# DPYSL5 – Amidohydro-rel domain-containing protein in Cavia porcellus

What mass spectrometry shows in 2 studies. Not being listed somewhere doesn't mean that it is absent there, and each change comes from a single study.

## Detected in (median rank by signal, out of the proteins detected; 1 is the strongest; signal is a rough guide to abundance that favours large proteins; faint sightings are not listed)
• retina — #340 of 6600 (1 study)
• choroid — #1900 of 6700 (1 study)
• sclera — #2300 of 6100 (1 study)

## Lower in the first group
• aortic constriction plus isoproterenol heart failure vs sham control [left ventricle free wall of guinea pig hearts]: 1.8× (n=4)